# Aedes aegypti 5569604 EF-hand domain-containing protein

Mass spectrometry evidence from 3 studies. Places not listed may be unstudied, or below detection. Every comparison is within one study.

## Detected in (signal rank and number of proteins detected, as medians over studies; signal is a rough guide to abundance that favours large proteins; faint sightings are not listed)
  Aag-2 cells (Aedes aegypti with Chikungunya virus)	no. 700 of 1300 (1 study)
  midgut	no. 1100 of 2900 (1 study)
  testis (Aedes aegypti with Wolbachia pipientis)	no. 1000 of 2400 (1 study)
  Aag-2 cells	no. 950 of 1400 (1 study)

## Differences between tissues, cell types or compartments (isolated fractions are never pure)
  early embryo vs testis — Aedes aegypti — quantified only in testis (n=3)